Trypanosoma brucei Tb927.11.1410 class I transcription factor A, subunit 3

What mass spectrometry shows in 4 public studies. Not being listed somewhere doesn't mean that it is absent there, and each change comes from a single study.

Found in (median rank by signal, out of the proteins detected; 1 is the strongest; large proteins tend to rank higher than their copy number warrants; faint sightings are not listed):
  cultured cells — no. 2200 of 3800 (2 studies)
  bloodstream form — no. 2300 of 3900 (1 study)

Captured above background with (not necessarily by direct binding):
  eYFP-MVP1 pull-down vs untagged parental control, Brij-36 low salt — anti-GFP pull-downs from procyclic-form Trypanosoma brucei brucei cells — 2.2× (n=3)